# Plasmodium falciparum DNA-3-methyladenine glycosylase II (PF3D7_1467100) [Q8IKG6]

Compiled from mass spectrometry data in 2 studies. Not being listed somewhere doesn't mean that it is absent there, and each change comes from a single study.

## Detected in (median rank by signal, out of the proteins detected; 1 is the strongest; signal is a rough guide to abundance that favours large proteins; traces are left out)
- gametocytes	no. 2000 of 4300 (1 study)
- cultured cells	no. 2500 of 3800 (2 studies, 2300 to 2600)

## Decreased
- Plasmodium falciparum IGP2 gametocytes in cultured human red blood cells | DPL deletion vs wild type, day 9 | 1.6-fold (n=4)
- Plasmodium falciparum IGP2 gametocytes in cultured human red blood cells | DPL deletion vs wild type, day 12 | 1.5-fold (n=4)